# LOC100284027 (Carnitine racemase/ catalytic) in Zea mays

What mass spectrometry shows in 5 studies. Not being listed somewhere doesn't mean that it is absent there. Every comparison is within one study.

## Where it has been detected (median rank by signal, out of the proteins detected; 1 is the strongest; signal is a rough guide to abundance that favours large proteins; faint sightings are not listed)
  root: rank 480 of 2200 (3 studies, 350 to 780)
  root (Zea mays with Herbaspirillum seropedicae): rank 590 of 1000 (1 study)
  leaf: rank 1200 of 1700 (1 study)

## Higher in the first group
  live vs autoclaved Andropogon inoculum, both under ambient moisture, in roots of greenhouse-grown maize plants inoculated with Andropogon virginicus soil rhizobiota: 1.6-fold (n=3)